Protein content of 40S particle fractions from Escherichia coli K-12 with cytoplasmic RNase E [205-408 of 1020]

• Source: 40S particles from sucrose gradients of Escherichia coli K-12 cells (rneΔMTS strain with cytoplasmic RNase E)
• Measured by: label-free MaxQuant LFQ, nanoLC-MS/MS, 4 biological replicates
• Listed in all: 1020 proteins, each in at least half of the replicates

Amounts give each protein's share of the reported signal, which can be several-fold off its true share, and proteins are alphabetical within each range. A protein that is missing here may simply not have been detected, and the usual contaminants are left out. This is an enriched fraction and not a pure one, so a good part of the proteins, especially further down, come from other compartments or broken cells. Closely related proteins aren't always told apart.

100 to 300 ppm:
• accC, Biotin carboxylase
• aceB, Malate synthase A; usual location: cytoplasm
• acnB, Aconitate hydratase B
• adk, Adenylate kinase; usual location: cytoplasm
• alaS, Alanine--tRNA ligase; usual location: cytoplasm
• aldA, Lactaldehyde dehydrogenase
• atpB, ATP synthase subunit a; usual location: cell inner membrane
• atpC, ATP synthase epsilon chain; usual location: cell inner membrane
• bamB, Outer membrane protein assembly factor BamB; usual location: cell outer membrane
• cdh, CDP-diacylglycerol pyrophosphatase; usual location: cell inner membrane
• clpX, ATP-dependent Clp protease ATP-binding subunit ClpX
• copA, Copper-exporting P-type ATPase; usual location: cell inner membrane and cytoplasm
• crr, PTS system glucose-specific EIIA component; usual location: cytoplasm
• cydB, Cytochrome bd-I ubiquinol oxidase subunit 2; usual location: cell inner membrane
• cysK, Cysteine synthase A
• deaD, ATP-dependent RNA helicase DeaD; usual location: cytoplasm
• dolP, Outer membrane lipoprotein DolP; usual location: cell outer membrane
• eda, KHG/KDPG aldolase; usual location: cytoplasm
• ettA, Energy-dependent translational throttle protein EttA; usual location: cytoplasm
• fabB, 3-oxoacyl-[acyl-carrier-protein] synthase 1; usual location: cytoplasm
• fabD, Malonyl CoA-acyl carrier protein transacylase
• fabG, 3-oxoacyl-[acyl-carrier-protein] reductase FabG
• fabI, Enoyl-[acyl-carrier-protein] reductase [NADH] FabI
• fabZ, 3-hydroxyacyl-[acyl-carrier-protein] dehydratase FabZ; usual location: cytoplasm
• fbaB, Fructose-bisphosphate aldolase class 1; usual location: cytoplasm
• ffh, Signal recognition particle protein; usual location: cytoplasm
• fimA, Type-1 fimbrial protein, A chain; usual location: fimbrium
• fldA, Flavodoxin 1
• ftnA, Bacterial non-heme ferritin; usual location: cytoplasm
• ftsZ, Cell division protein FtsZ; usual location: cytoplasm
• gadC, Glutamate/gamma-aminobutyrate antiporter; usual location: cell inner membrane
• gcd, Quinoprotein glucose dehydrogenase; usual location: cell inner membrane
• glf, UDP-galactopyranose mutase
• gltA, Citrate synthase
• gpmA, 2,3-bisphosphoglycerate-dependent phosphoglycerate mutase
• greA, Transcription elongation factor GreA
• grpE, Protein GrpE; usual location: cytoplasm
• hemB, Delta-aminolevulinic acid dehydratase
• htpG, Chaperone protein HtpG; usual location: cytoplasm and cell inner membrane
• htpX, Protease HtpX; usual location: cell inner membrane
• icd, Isocitrate dehydrogenase [NADP]
• katE, Catalase HPII; usual location: cytoplasm
• katG, Catalase-peroxidase
• lptB, Lipopolysaccharide export system ATP-binding protein LptB; usual location: cytoplasm and cell inner membrane
• maeB, NADP-dependent malic enzyme
• manZ, PTS system mannose-specific EIID component; usual location: cell inner membrane
• mdh, Malate dehydrogenase
• mdoB, Phosphoglycerol transferase I; usual location: cell inner membrane
• metN, Methionine import ATP-binding protein MetN; usual location: cell inner membrane
• mrcA, Penicillin-binding protein 1A; usual location: cell inner membrane
• msbA, ATP-dependent lipid A-core flippase; usual location: cell inner membrane
• nrdA, Ribonucleoside-diphosphate reductase 1 subunit alpha
• nuoG, NADH-quinone oxidoreductase subunit G; usual location: cytoplasm and cell inner membrane
• nusG, Transcription termination/antitermination protein NusG
• ompA, Outer membrane protein A; usual location: cell outer membrane
• oppA, Periplasmic oligopeptide-binding protein OppA; usual location: periplasm
• pckA, Phosphoenolpyruvate carboxykinase (ATP); usual location: cytoplasm
• pepB, Peptidase B; usual location: cytoplasm
• pepD, Cytosol non-specific dipeptidase
• pflB, Formate acetyltransferase 1; usual location: cytoplasm
• pgi, Glucose-6-phosphate isomerase; usual location: cytoplasm
• pitA, Low-affinity inorganic phosphate transporter PitA; usual location: cell inner membrane
• ppa, Inorganic pyrophosphatase; usual location: cytoplasm
• prc, Tail-specific protease; usual location: cell inner membrane
• proV, Glycine betaine/proline betaine transport system ATP-binding protein ProV; usual location: cell inner membrane
• pssA, CDP-diacylglycerol--serine O-phosphatidyltransferase PssA; usual location: cytoplasm and cell inner membrane
• pstB, Phosphate import ATP-binding protein PstB; usual location: cell inner membrane
• pyrD, Dihydroorotate dehydrogenase (quinone); usual location: cell membrane
• recA, Protein RecA; usual location: cytoplasm
• rho, Transcription termination factor Rho
• rlmN, Dual-specificity RNA methyltransferase RlmN; usual location: cytoplasm
• rpmC, Large ribosomal subunit protein uL29
• rpmF, Large ribosomal subunit protein bL32
• rpoD, RNA polymerase sigma factor RpoD; usual location: cytoplasm
• selA, L-seryl-tRNA(Sec) selenium transferase; usual location: cytoplasm
• serS, Serine--tRNA ligase; usual location: cytoplasm
• slp, Outer membrane protein Slp; usual location: cell outer membrane
• smpB, SsrA-binding protein; usual location: cytoplasm
• sohB, Probable protease SohB; usual location: cell inner membrane
• sspA, Stringent starvation protein A
• suhB, Nus factor SuhB; usual location: cytoplasm
• tolQ, Tol-Pal system protein TolQ; usual location: cell inner membrane
• tpiA, Triosephosphate isomerase; usual location: cytoplasm
• tpx, Thiol peroxidase; usual location: periplasm and cytoplasm
• trmJ, tRNA (cytidine/uridine-2'-O-)-methyltransferase TrmJ; usual location: cytoplasm
• udp, Uridine phosphorylase; usual location: cytoplasm
• uvrA, UvrABC system protein A; usual location: cytoplasm
• wbbI, Beta-1,6-galactofuranosyltransferase WbbI; usual location: cytoplasm
• yajC, Sec translocon accessory complex subunit YajC; usual location: cell inner membrane
• ycbZ, Putative Lon protease homolog
• ydcL, Uncharacterized lipoprotein YdcL; usual location: cell membrane
• yfiF, Uncharacterized tRNA/rRNA methyltransferase YfiF
• yggL, Uncharacterized protein YggL
• yghJ, Putative lipoprotein AcfD homolog; usual location: cell inner membrane
• ygiF, Inorganic triphosphatase
• ygiQ, UPF0313 protein YgiQ
• yhiI, Uncharacterized protein YhiI
• yibL, Uncharacterized protein YibL; usual location: cytoplasm
• zapG, Z-ring associated protein G; usual location: cell inner membrane
• zipA, Cell division protein ZipA; usual location: cell inner membrane

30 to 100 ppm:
• acnA, Aconitate hydratase A
• acrB, Multidrug efflux pump subunit AcrB; usual location: cell inner membrane
• ahpF, Alkyl hydroperoxide reductase subunit F
• aidB, Putative acyl-CoA dehydrogenase AidB; usual location: cytoplasm
• ampH, D-alanyl-D-alanine-carboxypeptidase/endopeptidase AmpH; usual location: cell inner membrane
• apt, Adenine phosphoribosyltransferase; usual location: cytoplasm
• argS, Arginine--tRNA ligase; usual location: cytoplasm
• artP, Arginine transport ATP-binding protein ArtP; usual location: cell inner membrane
• aspA, Aspartate ammonia-lyase
• bamC, Outer membrane protein assembly factor BamC; usual location: cell outer membrane
• bamD, Outer membrane protein assembly factor BamD; usual location: cell outer membrane
• bamE, Outer membrane protein assembly factor BamE; usual location: cell outer membrane
• bfr, Bacterioferritin
• blc, Outer membrane lipoprotein Blc; usual location: cell outer membrane
• can, Carbonic anhydrase 2
• clpP, ATP-dependent Clp protease proteolytic subunit; usual location: cytoplasm
• corA, Magnesium transport protein CorA; usual location: cell inner membrane
• cspE, Cold shock-like protein CspE; usual location: cytoplasm
• dacC, D-alanyl-D-alanine carboxypeptidase DacC; usual location: cell inner membrane
• dapD, 2,3,4,5-tetrahydropyridine-2,6-dicarboxylate N-succinyltransferase; usual location: cytoplasm
• deoB, Phosphopentomutase; usual location: cytoplasm
• dksA, RNA polymerase-binding transcription factor DksA; usual location: cytoplasm
• dld, Quinone-dependent D-lactate dehydrogenase; usual location: cell inner membrane
• dxs, 1-deoxy-D-xylulose-5-phosphate synthase
• efp, Elongation factor P; usual location: cytoplasm
• elbB, Glyoxalase ElbB
• fkpA, FKBP-type peptidyl-prolyl cis-trans isomerase FkpA; usual location: periplasm
• frdA, Fumarate reductase flavoprotein subunit; usual location: cell inner membrane
• frr, Ribosome-recycling factor; usual location: cytoplasm
• fruA, PTS system fructose-specific EIIB'BC component; usual location: cell inner membrane
• fruB, Multiphosphoryl transfer protein; usual location: cytoplasm
• fruK, 1-phosphofructokinase
• ftsY, Signal recognition particle receptor FtsY; usual location: cell inner membrane and cytoplasm
• glmM, Phosphoglucosamine mutase
• glnP, Glutamine transport system permease protein GlnP; usual location: cell inner membrane
• glnQ, Glutamine transport ATP-binding protein GlnQ; usual location: cell inner membrane
• glnS, Glutamine--tRNA ligase; usual location: cytoplasm
• glpQ, Glycerophosphodiester phosphodiesterase, periplasmic; usual location: periplasm
• glyA, Serine hydroxymethyltransferase; usual location: cytoplasm
• glyQ, Glycine--tRNA ligase alpha subunit; usual location: cytoplasm
• gpmI, 2,3-bisphosphoglycerate-independent phosphoglycerate mutase
• gpt, Xanthine-guanine phosphoribosyltransferase; usual location: cell inner membrane
• groES, Co-chaperonin GroES; usual location: cytoplasm
• hisS, Histidine--tRNA ligase; usual location: cytoplasm
• hslO, 33 kDa chaperonin; usual location: cytoplasm
• hslU, ATP-dependent protease ATPase subunit HslU; usual location: cytoplasm
• hupA, DNA-binding protein HU-alpha; usual location: cytoplasm and nucleoid
• kdsA, 2-dehydro-3-deoxyphosphooctonate aldolase; usual location: cytoplasm
• lepA, Elongation factor 4; usual location: cell inner membrane
• loiP, Metalloprotease LoiP; usual location: cell outer membrane
• lolB, Outer-membrane lipoprotein LolB; usual location: cell outer membrane
• lpp, Major outer membrane lipoprotein Lpp; usual location: cell outer membrane and secreted
• lptF, Lipopolysaccharide export system permease protein LptF; usual location: cell inner membrane
• lpxT, Lipid A 1-diphosphate synthase; usual location: cell inner membrane
• lysU, Lysine--tRNA ligase, heat inducible; usual location: cytoplasm
• mdoG, Glucans biosynthesis protein G; usual location: periplasm
• metK, S-adenosylmethionine synthase; usual location: cytoplasm
• miaB, tRNA-2-methylthio-N(6)-dimethylallyladenosine synthase; usual location: cytoplasm
• mlaC, Intermembrane phospholipid transport system binding protein MlaC; usual location: periplasm
• mlaE, Intermembrane phospholipid transport system permease protein MlaE; usual location: cell inner membrane
• mscL, Large-conductance mechanosensitive channel; usual location: cell inner membrane
• mtlA, PTS system mannitol-specific EIICBA component; usual location: cell inner membrane
• mukF, Chromosome partition protein MukF; usual location: cytoplasm and nucleoid
• murG, UDP-N-acetylglucosamine--N-acetylmuramyl-(pentapeptide) pyrophosphoryl-undecaprenol N-acetylglucosamine transferase; usual location: cell inner membrane
• nlpD, Murein hydrolase activator NlpD; usual location: cell inner membrane
• nuoC, NADH-quinone oxidoreductase subunit C/D; usual location: cytoplasm and cell inner membrane
• paeA, Polyamine export protein; usual location: cell inner membrane
• pepT, Peptidase T; usual location: cytoplasm
• pheS, Phenylalanine--tRNA ligase alpha subunit; usual location: cytoplasm
• potB, Spermidine/putrescine transport system permease protein PotB; usual location: cell inner membrane
• potD, Spermidine/putrescine-binding periplasmic protein; usual location: periplasm
• pqiB, Intermembrane transport protein PqiB; usual location: cell inner membrane
• pspA, Phage shock protein A; usual location: cytoplasm and cell inner membrane
• ptsH, Phosphocarrier protein HPr; usual location: cytoplasm
• rfbB, dTDP-glucose 4,6-dehydratase 1
• rlmI, Ribosomal RNA large subunit methyltransferase I; usual location: cytoplasm
• rluD, Ribosomal large subunit pseudouridine synthase D; usual location: cytoplasm
• rna, Ribonuclease I; usual location: periplasm and cytoplasm
• rnpA, Ribonuclease P protein component
• secB, Protein-export protein SecB; usual location: cytoplasm
• secF, Protein translocase subunit SecF; usual location: cell inner membrane
• speA, Biosynthetic arginine decarboxylase; usual location: periplasm
• ssb, Single-stranded DNA-binding protein
• sucC, Succinate--CoA ligase [ADP-forming] subunit beta
• surA, Chaperone SurA; usual location: periplasm
• tatB, Sec-independent protein translocase protein TatB; usual location: cell inner membrane
• tcyP, L-cystine transporter TcyP; usual location: cell inner membrane
• thiI, tRNA sulfurtransferase; usual location: cytoplasm
• tmaR, Pole-localizer protein TmaR; usual location: cytoplasm
• tolR, Tol-Pal system protein TolR; usual location: cell inner membrane
• truB, tRNA pseudouridine synthase B
• tyrS, Tyrosine--tRNA ligase; usual location: cytoplasm
• ubiE, Ubiquinone/menaquinone biosynthesis C-methyltransferase UbiE; usual location: cytoplasm
• upp, Uracil phosphoribosyltransferase
• waaA, 3-deoxy-D-manno-octulosonic acid transferase; usual location: cell inner membrane
• waaF, Lipopolysaccharide heptosyltransferase 2
• ychF, Ribosome-binding ATPase YchF
• yebO, Uncharacterized protein YebO; usual location: cell membrane
• yedD, Uncharacterized lipoprotein YedD; usual location: cell membrane
• yegH, UPF0053 protein YegH; usual location: cell membrane
• yfeY, Uncharacterized protein YfeY
• ygaM, Uncharacterized protein YgaM; usual location: cell inner membrane
• ygfZ, tRNA-modifying protein YgfZ; usual location: cytoplasm
• zwf, Glucose-6-phosphate 1-dehydrogenase